Title: Ixodes ricinus putative 40s ribosomal protein s18 (A0A131Y200)

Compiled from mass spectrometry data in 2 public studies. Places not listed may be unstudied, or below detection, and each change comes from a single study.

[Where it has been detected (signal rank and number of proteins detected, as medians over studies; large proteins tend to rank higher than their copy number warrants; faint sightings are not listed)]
* midgut; #450 of 800 (1 study)

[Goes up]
* 1 day of feeding vs unfed [midgut of adult female Ixodes ricinus ticks]: 2.6x (n=3)
* 3 days of feeding vs unfed [midgut of adult female Ixodes ricinus ticks]: 6.4x (n=3)
* 5 days of feeding vs unfed [midgut of adult female Ixodes ricinus ticks]: 14x (n=3)
* 4 days after detachment vs unfed [midgut of adult female Ixodes ricinus ticks]: 7.3x (n=3); this study has 2 more such comparisons